**IFI44L, Interferon induced protein 44 like in Sus scrofa**

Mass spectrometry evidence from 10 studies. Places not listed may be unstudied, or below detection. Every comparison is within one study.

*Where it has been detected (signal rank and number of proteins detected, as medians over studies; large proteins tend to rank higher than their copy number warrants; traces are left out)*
- pancreas | no. 1000 of 6900 (1 study)
- peripheral blood mononuclear cells | no. 730 of 2800 (1 study)
- jejunum (Sus scrofa domesticus with Porcine epidemic diarrhea virus) | no. 680 of 1300 (1 study)
- jejunum | no. 790 of 1300 (1 study)
- stomach fundus | no. 1200 of 2400 (1 study)
- jejunum | no. 1600 of 3500 (1 study)
- distal colon | no. 1500 of 3200 (1 study)
- endometrium | no. 2200 of 5100 (1 study)
- stomach pylorus | no. 1800 of 3000 (1 study)
- right atrium | no. 2700 of 5200 (1 study)
- lung | no. 2700 of 4600 (1 study)
- left ventricle | no. 3000 of 5000 (1 study)
- left atrium | no. 3100 of 5200 (1 study)
- right ventricle | no. 3100 of 5000 (1 study)
- lung | no. 3400 of 6100 (1 study)
- liver | no. 3800 of 5600 (1 study)

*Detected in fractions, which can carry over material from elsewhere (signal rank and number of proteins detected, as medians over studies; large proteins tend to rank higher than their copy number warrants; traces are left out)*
- liver, microsomes | no. 120 of 1600 (1 study)

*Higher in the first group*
- born to hyperglycemic mothers vs born to normoglycemic mothers [liver of 3-day-old wild-type piglets]: 3.2-fold (n=9)